== Rpl5 (Large ribosomal subunit protein uL18), Mus musculus (entries 1 to 296 of 592) ==

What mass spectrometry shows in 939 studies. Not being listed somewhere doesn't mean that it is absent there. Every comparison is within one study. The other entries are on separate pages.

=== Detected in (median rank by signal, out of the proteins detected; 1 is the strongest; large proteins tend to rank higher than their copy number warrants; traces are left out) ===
  RIL-175 cells [rank 33 of 1900 (1 study)]
  N9 microglia [rank 61 of 6300 (1 study)]
  CGR8 cells [rank 65 of 6000 (1 study)]
  small cell lung cancer cells [rank 64 of 5700 (1 study)]
  NSC-34 cells [rank 68 of 6300 (1 study)]
  blood progenitor cells [rank 86 of 8300 (1 study)]
  mIMCD-3 cells [rank 74 of 5100 (2 studies, 71 to 76)]
  retinal progenitor cells [rank 72 of 4700 (1 study)]
  lymph node T cells [rank 89 of 7000 (1 study)]
  posterior presomitic mesoderm [rank 93 of 7400 (1 study)]
  pancreatic cancer organoids [rank 79 of 5100 (1 study)]
  bone marrow inflammatory monocytes [rank 93 of 6700 (1 study)]
  head [rank 87 of 5800 (1 study)]
  MEF cells [rank 86 of 5100 (1 study)]
  anterior presomitic mesoderm [rank 100 of 7500 (1 study)]
  somites [rank 110 of 7500 (1 study)]
  Neuro-2a cells [rank 91 of 5200 (4 studies, 51 to 150)]
  dorsal root ganglion [rank 110 of 7900 (3 studies, 97 to 200)]
  Th17 cells [rank 88 of 4600 (2 studies, 43 to 130)]
  kidney medullary cells [rank 87 of 4200 (1 study)]
  small intestine [rank 98 of 5200 (3 studies, 95 to 260)]
  cardiac outflow tract [rank 110 of 6200 (1 study)]
  hematopoietic progenitor cells [rank 120 of 6600 (1 study)]
  spermatogonia [rank 110 of 5900 (2 studies, 81 to 140)]
  Paneth cells (Mus musculus with Salmonella enterica) [rank 100 of 4600 (1 study)]
  CLU177 cells [rank 95 of 4100 (1 study)]
  lung adenocarcinoma cells [rank 110 of 5500 (1 study)]
  BV-2 cells [rank 120 of 6000 (5 studies, 32 to 180)]
  GT1-7 cells [rank 94 of 3700 (1 study)]
  Paneth cells [rank 100 of 4600 (1 study)]
  embryonic stem cells [rank 110 of 4900 (26 studies, middle half 84 to 120)]
  gastruloids [rank 110 of 5000 (1 study)]
  J774A.1 cells [rank 88 of 3200 (2 studies, 40 to 140)]
  bone marrow-derived dendritic cells (Mus musculus with Murine coronavirus) [rank 80 of 2600 (1 study)]
  IMG microglial cells [rank 140 of 7700 (2 studies)]
  pluripotent stem cells [rank 130 of 7000 (1 study)]
  primary myoblasts [rank 110 of 5000 (2 studies, 88 to 140)]
  CT26 cells [rank 75 of 2100 (1 study)]
  cancer-associated fibroblasts [rank 120 of 5500 (1 study)]
  pre-B cells [rank 94 of 3000 (2 studies, 80 to 110)]
  preCFU-E bone marrow progenitors [rank 110 of 4400 (1 study)]
  muscle satellite cells [rank 90 of 2700 (1 study)]
  LSK hematopoietic stem and progenitor cells [rank 68 of 1500 (1 study)]
  natural killer cells [rank 120 of 4600 (2 studies, 110 to 130)]
  lung tumor-derived cells [rank 76 of 1800 (1 study)]
  hepatoma cells [rank 170 of 8600 (1 study)]
  E0771 cells [rank 140 of 6000 (1 study)]
  BMA3.1A7 cells [rank 140 of 5500 (1 study)]
  NIH-3T3 cells [rank 120 of 4100 (10 studies, middle half 98 to 160)]
  pancreas [rank 110 of 4000 (4 studies, 24 to 240)]
  LLC cells [rank 140 of 5500 (1 study)]
  CD8+ T cells [rank 150 of 6500 (15 studies, middle half 88 to 230)]
  Ba/F3 cells [rank 130 of 4900 (3 studies, 130 to 140)]
  leukemia stem cells [rank 150 of 6100 (2 studies, 140 to 150)]
  Hoxb8-FL cells [rank 96 of 2600 (1 study)]
  RAW264.7 cells (Mus musculus with Streptococcus suis) [rank 100 of 2800 (1 study)]
  immortalized bone marrow-derived macrophages [rank 130 of 4400 (5 studies, 75 to 340)]
  iKras PDAC cells [rank 140 of 5100 (1 study)]
  cytotoxic T cells [rank 160 of 6600 (5 studies, 120 to 170)]
  spinal cord neural stem cells [rank 140 of 5400 (1 study)]
  embryonic fibroblasts [rank 140 of 4800 (26 studies, middle half 120 to 160)]
  femur [rank 160 of 6200 (1 study)]
  calvarial osteoblasts [rank 140 of 4800 (1 study)]
  B16 cells [rank 150 of 5600 (1 study)]
  Pfa1 cells [rank 130 of 4100 (1 study)]
  spinal cord stem cell cultures [rank 140 of 4900 (1 study)]
  bone marrow-derived dendritic cells [rank 110 of 2900 (2 studies, 94 to 120)]
  cultured microglia [rank 170 of 7000 (1 study)]
  activated B cells [rank 180 of 7800 (2 studies, 170 to 190)]
  MH22a cells [rank 160 of 6300 (1 study)]
  RAW264.7 cells [rank 130 of 3800 (6 studies, 83 to 750)]
  reticulocytes [rank 93 of 2000 (1 study)]
  LM3 cells [rank 160 of 5800 (1 study)]
  lineage-negative bone marrow cells [rank 130 of 4000 (1 study)]
  Pfa1 embryonic fibroblasts [rank 92 of 1900 (1 study)]
  cortical astrocytes [rank 130 of 3900 (2 studies, 100 to 160)]
  J774A.1 cells (Mus musculus with Mycobacterium smegmatis) [rank 45 of 430 (1 study)]
  preMegE bone marrow progenitors [rank 140 of 4200 (1 study)]
  peritoneal macrophages [rank 180 of 6800 (1 study)]
  lung tumor [rank 160 of 5000 (2 studies)]
  peritoneal exudate cells [rank 160 of 4700 (1 study)]
  spermatocytes [rank 200 of 7000 (1 study)]
  activated splenocytes [rank 170 of 5000 (1 study)]
  MPC3 cells [rank 120 of 2500 (1 study)]
  paw skin [rank 200 of 6900 (2 studies, 130 to 270)]
  fibroblasts [rank 190 of 6400 (2 studies, 140 to 240)]
  naive CD8+ T cells [rank 170 of 4700 (2 studies, 130 to 210)]
  mast cells [rank 200 of 6600 (1 study)]
  osteoclasts [rank 150 of 3400 (1 study)]
  pelvis [rank 200 of 6100 (1 study)]
  C2C12 cells [rank 200 of 6100 (2 studies, 190 to 210)]
  marginal zone B cells [rank 180 of 4900 (1 study)]
  neocortex [rank 180 of 5100 (1 study)]
  splenic marginal zone B cells [rank 180 of 4900 (1 study)]
  NCU10K cells [rank 160 of 3600 (1 study)]
  spinal cord macrophages [rank 240 of 8400 (1 study)]
  bone marrow monocytes [rank 170 of 4100 (1 study)]
  CD4+ T cells [rank 200 of 6100 (9 studies, middle half 120 to 300)]
  spleen [rank 210 of 6300 (12 studies, middle half 170 to 380)]
  neural progenitor cells [rank 130 of 2400 (3 studies, 120 to 340)]
  lens [rank 150 of 3100 (2 studies, 140 to 160)]
  forearm bone [rank 220 of 6400 (1 study)]
  Th2 cells [rank 240 of 7200 (2 studies, 82 to 390)]
  neuroblastoma tumor [rank 260 of 8200 (2 studies, 200 to 310)]
  cultured hippocampal neurons [rank 190 of 4400 (1 study)]
  liver sinusoidal endothelial cells [rank 230 of 6500 (1 study)]
  mammary tumor cells [rank 150 of 2800 (2 studies, 94 to 210)]
  pericytes [rank 210 of 5000 (1 study)]
  spleen T cells [rank 170 of 3300 (1 study)]
  neural stem cells [rank 180 of 3600 (4 studies, 93 to 530)]
  forebrain excitatory neurons [rank 200 of 4700 (1 study)]
  peritoneal mast cells [rank 200 of 4700 (1 study)]
  T cells [rank 210 of 5100 (4 studies, 95 to 400)]
  lymph node fibroblastic reticular cells [rank 160 of 2800 (1 study)]
  T-cell blasts [rank 200 of 4100 (1 study)]
  pancreatic islets [rank 230 of 5700 (6 studies, 94 to 860)]
  thymus [rank 270 of 7800 (3 studies, 160 to 410)]
  cortical neurons (Mus musculus with West Nile virus) [rank 220 of 4800 (1 study)]
  blood basophils [rank 190 of 3700 (1 study)]
  Hoxb8 progenitor cells [rank 220 of 4800 (1 study)]
  immortalized macrophages [rank 180 of 3400 (2 studies, 180 to 190)]
  tenocytes [rank 260 of 6200 (1 study)]
  Y1 cells [rank 190 of 3400 (1 study)]
  intestinal organoids [rank 220 of 4600 (3 studies, 170 to 310)]
  ovary [rank 280 of 6900 (2 studies, 230 to 320)]
  blastocyst [rank 220 of 4200 (5 studies, 130 to 340)]
  prostate [rank 190 of 3100 (2 studies, 160 to 220)]
  glomeruli [rank 340 of 9700 (1 study)]
  B16-F10 cells [rank 300 of 7400 (1 study)]
  colon crypt stem cells [rank 140 of 1600 (1 study)]
  colon (Mus musculus with Citrobacter rodentium) [rank 240 of 4700 (1 study)]
  MutuDC cells [rank 290 of 6400 (1 study)]
  bone marrow pro/pre-B cells [rank 230 of 4200 (1 study)]
  reprogrammed hepatocytes [rank 220 of 3800 (1 study)]
  3T3-L1 adipocytes [rank 200 of 3000 (1 study)]
  pulmonary artery smooth muscle cells [rank 170 of 2200 (1 study)]
  B cells [rank 280 of 6000 (3 studies, 270 to 290)]
  lens fiber cells [rank 180 of 2300 (1 study)]
  intestinal epithelial cells [rank 310 of 7300 (1 study)]
  colonic mucus [rank 140 of 1500 (1 study)]
  oocytes and preimplantation embryos [rank 190 of 2600 (1 study)]
  small intestine epithelium [rank 240 of 4200 (2 studies, 240 to 250)]
  submandibular gland [rank 240 of 3900 (1 study)]
  KP-1 cells [rank 230 of 3600 (1 study)]
  proximal colon [rank 300 of 5900 (1 study)]
  distal colon [rank 300 of 6000 (1 study)]
  induced regulatory T cells [rank 240 of 3800 (1 study)]
  Hoxb8-derived macrophages [rank 280 of 5100 (2 studies, 280 to 290)]
  sublingual gland [rank 240 of 3900 (1 study)]
  cortical thymic epithelial cells [rank 220 of 2900 (1 study)]
  fetal liver HSPCs [rank 240 of 3800 (1 study)]
  AML cells [rank 300 of 5600 (1 study)]
  embryonic cerebral cortex [rank 320 of 6200 (2 studies, 180 to 460)]
  macrophages [rank 300 of 5500 (2 studies, 200 to 400)]
  naive CD4+ T cells [rank 240 of 3500 (4 studies, 160 to 460)]
  glomerular endothelial cells [rank 260 of 4000 (1 study)]
  EpH4 cells [rank 170 of 1800 (1 study)]
  spleen B cells [rank 320 of 5900 (2 studies, 290 to 340)]
  stomach [rank 360 of 7700 (3 studies, 270 to 390)]
  cortical projection neurons [rank 160 of 1400 (1 study)]
  mesangial cells [rank 240 of 3500 (1 study)]
  preosteoclasts [rank 310 of 5600 (1 study)]
  jejunum [rank 280 of 4500 (4 studies, 150 to 770)]
  diaphragm [rank 330 of 6100 (1 study)]
  Hepa 1-6 cells [rank 330 of 6100 (2 studies, 210 to 460)]
  large intestine [rank 360 of 7300 (1 study)]
  abscess interface (Mus musculus with Staphylococcus aureus) [rank 200 of 2200 (1 study)]
  MIN6 cells [rank 320 of 5600 (2 studies, 300 to 350)]
  splenic CD4+ T cells [rank 180 of 1700 (1 study)]
  colon epithelial cells [rank 300 of 4700 (5 studies, 150 to 710)]
  AML12 cells [rank 280 of 4100 (3 studies, 200 to 1200)]
  granulosa cells [rank 250 of 3200 (1 study)]
  pancreatic epithelial cells [rank 330 of 5400 (1 study)]
  cortical GFP-negative cells [rank 290 of 3900 (2 studies, 180 to 390)]
  bone marrow [rank 240 of 2600 (5 studies, 100 to 330)]
  cortical neurons [rank 320 of 4900 (9 studies, middle half 190 to 460)]
  cortical cultures (Mus musculus with Human alphaherpesvirus 1) [rank 300 of 4100 (1 study)]
  TtT/GF cells [rank 210 of 2000 (1 study)]
  KPK cells [rank 290 of 3700 (1 study)]
  ileum (Mus musculus with Schistosoma mansoni) [rank 160 of 1100 (1 study)]
  γδT17 cells [rank 370 of 6100 (1 study)]
  cecum [rank 310 of 4200 (1 study)]
  colon absorptive progenitor cells [rank 200 of 1600 (1 study)]
  podocytes [rank 360 of 5500 (2 studies, 290 to 420)]
  pancreatic cancer cells [rank 410 of 7100 (1 study)]
  alveolar type 2 cells [rank 300 of 3700 (1 study)]
  round spermatids [rank 380 of 6100 (2 studies, 360 to 400)]
  bone marrow-derived macrophages [rank 300 of 3600 (13 studies, middle half 260 to 370)]
  bEnd.3 cells [rank 370 of 5300 (2 studies, 350 to 390)]
  C2C12 myotubes [rank 310 of 3700 (4 studies, 200 to 480)]
  neural retina [rank 400 of 6200 (2 studies, 400 to 410)]
  back skin [rank 300 of 3600 (1 study)]
  cardiac endothelial cells [rank 240 of 2100 (1 study)]
  muscle stem cells [rank 390 of 5900 (2 studies, 270 to 520)]
  ileum [rank 210 of 1600 (3 studies, 120 to 790)]
  primary neurons [rank 380 of 5000 (2 studies, 240 to 520)]
  tail tendon [rank 260 of 2300 (1 study)]
  lung fibroblasts [rank 460 of 7100 (1 study)]
  muscle-tendon junction [rank 320 of 3400 (1 study)]
  testis [rank 430 of 5900 (7 studies, 280 to 770)]
  kidney (Mus musculus with Mouse kidney parvovirus) [rank 250 of 2100 (1 study)]
  Purkinje cells [rank 290 of 2600 (1 study)]
  colon [rank 320 of 3300 (12 studies, middle half 210 to 420)]
  ML-1 cells [rank 470 of 7000 (1 study)]
  back skin dermis [rank 250 of 1900 (1 study)]
  activated T cells [rank 270 of 2300 (1 study)]
  liver-recruited macrophages [rank 390 of 4600 (1 study)]
  forepaw [rank 340 of 3500 (1 study)]
  embryo head [rank 500 of 7400 (1 study)]
  thoracic aorta [rank 520 of 7900 (1 study)]
  calvaria [rank 390 of 4600 (1 study)]
  activated CD4+ T cells [rank 400 of 4600 (2 studies)]
  cortical cultures [rank 300 of 2700 (2 studies, 290 to 310)]
  skin [rank 300 of 2600 (4 studies, 220 to 370)]
  adipose tissue [rank 480 of 6500 (1 study)]
  microglia [rank 450 of 5600 (10 studies, middle half 230 to 1000)]
  liver [rank 400 of 4400 (98 studies, middle half 290 to 540)]
  PMJ2-R cells [rank 120 of 370 (1 study)]
  bone marrow neutrophils [rank 390 of 3700 (4 studies, 290 to 480)]
  splenic red pulp macrophages [rank 510 of 6400 (1 study)]
  hippocampal neurons [rank 540 of 7300 (2 studies, 470 to 610)]
  colon enterocytes [rank 250 of 1500 (1 study)]
  monocytic MDSCs [rank 280 of 1900 (1 study)]
  gastric epithelial cells [rank 440 of 4400 (1 study)]
  C2C12 myoblasts [rank 280 of 1700 (1 study)]
  left atrium [rank 490 of 5300 (2 studies, 430 to 550)]
  epididymal white adipose tissue [rank 470 of 4800 (5 studies, 200 to 1000)]
  glomerulus [rank 450 of 4200 (5 studies, 270 to 770)]
  dentate gyrus granule cell layer [rank 420 of 3700 (1 study)]
  hippocampal CA pyramidal cell layer [rank 430 of 3800 (1 study)]
  colon secretory progenitor cells [rank 230 of 1100 (1 study)]
  right atrium [rank 520 of 5500 (2 studies, 480 to 560)]
  liver endothelial cells [rank 450 of 4100 (1 study)]
  colon epithelium (Mus musculus with Citrobacter rodentium) [rank 560 of 6300 (1 study)]
  hepatocellular carcinoma tumor [rank 240 of 1100 (1 study)]
  bone marrow-derived macrophages (Mus musculus with Mycobacterium avium) [rank 340 of 2100 (1 study)]
  brain endothelial cells [rank 440 of 3700 (6 studies, 260 to 1000)]
  embryonic heart ventricle [rank 160 of 500 (1 study)]
  ear dermis [rank 320 of 2000 (1 study)]
  alveolar macrophages [rank 460 of 4000 (1 study)]
  cortico-hippocampal neurons [rank 450 of 3800 (1 study)]
  gonadal white adipocytes [rank 650 of 7600 (1 study)]
  cerebellum [rank 500 of 4500 (10 studies, middle half 370 to 730)]
  lung [rank 550 of 5400 (20 studies, middle half 330 to 720)]
  kidney abscess (Mus musculus with Staphylococcus aureus) [rank 350 of 2100 (1 study)]
  subcutaneous white adipose tissue [rank 600 of 6100 (3 studies, 440 to 830)]
  flexor digitorum brevis muscle [rank 310 of 1700 (1 study)]
  intestine [rank 600 of 6000 (4 studies, 360 to 1200)]
  embryo [rank 570 of 5400 (2 studies, 71 to 1100)]
  gonadal adipose tissue [rank 630 of 6400 (1 study)]
  cecal submucosal edema [rank 370 of 2100 (1 study)]
  right ventricle [rank 570 of 4800 (4 studies, 380 to 1000)]
  cornea [rank 260 of 1000 (2 studies, 250 to 270)]
  lung neutrophils [rank 520 of 4000 (2 studies, 480 to 560)]
  olfactory bulb [rank 500 of 3600 (3 studies, 350 to 1900)]
  extensor digitorum longus muscle [rank 480 of 3400 (2 studies, 320 to 650)]
  kidney [rank 600 of 5100 (27 studies, middle half 460 to 830)]
  nucleus pulposus [rank 540 of 4300 (1 study)]
  hippocampal graft (Homo sapiens with Mus musculus) [rank 730 of 7600 (1 study)]
  hepatocytes [rank 610 of 5300 (4 studies, 530 to 850)]
  heart left ventricle [rank 430 of 2500 (8 studies, middle half 390 to 510)]
  skin fibroblasts [rank 630 of 5400 (1 study)]
  aortic root [rank 430 of 2400 (1 study)]
  forebrain [rank 600 of 4700 (2 studies, 550 to 660)]
  morula [rank 440 of 2400 (4 studies, 350 to 1300)]
  peripheral nerve [rank 490 of 2900 (1 study)]
  sciatic nerve [rank 690 of 5500 (6 studies, 300 to 880)]
  saliva [rank 500 of 2700 (1 study)]
  left ventricle [rank 650 of 4700 (6 studies, 330 to 1000)]
  sperm [rank 620 of 4200 (3 studies, 610 to 850)]
  prefrontal cortex [rank 730 of 5600 (4 studies, 500 to 1100)]
  motor cortex [rank 440 of 2100 (1 study)]
  type II pneumocytes [rank 400 of 1600 (1 study)]
  superior mesenteric artery [rank 500 of 2400 (1 study)]
  cornea (Mus musculus with Homo sapiens) [rank 290 of 830 (1 study)]
  muscle [rank 600 of 3500 (3 studies, 320 to 620)]
  brown adipose tissue [rank 680 of 4300 (11 studies, middle half 460 to 720)]
  cardiomyocytes [rank 450 of 1800 (3 studies, 430 to 790)]
  frontal cortex [rank 690 of 4200 (3 studies, 370 to 710)]
  brainstem [rank 750 of 5000 (2 studies, 410 to 1100)]
  kidney glomerulus [rank 1000 of 8800 (1 study)]
  blood myeloid cells [rank 830 of 6000 (1 study)]
  MC3T3 cells [rank 240 of 480 (1 study)]
  cerebral cortex [rank 730 of 4500 (15 studies, middle half 420 to 890)]
  tibialis anterior muscle [rank 490 of 2000 (3 studies, 480 to 560)]
  tendon [rank 600 of 3000 (2 studies, 340 to 850)]
  heart [rank 660 of 3600 (33 studies, middle half 500 to 850)]
  gastrocnemius muscle [rank 610 of 3100 (6 studies, 500 to 1000)]
  skeletal muscle [rank 630 of 3300 (15 studies, middle half 400 to 700)]
  cortex [rank 560 of 2500 (3 studies, 360 to 710)]
  primary hepatocytes [rank 780 of 4900 (2 studies, 650 to 920)]
  circle of Willis [rank 710 of 4000 (1 study)]
  trachea [rank 400 of 1300 (1 study)]
  retina [rank 630 of 3000 (16 studies, middle half 420 to 820)]
  soleus muscle [rank 780 of 4500 (6 studies, 350 to 1500)]
  intestinal crypts [rank 710 of 3800 (2 studies, 350 to 1100)]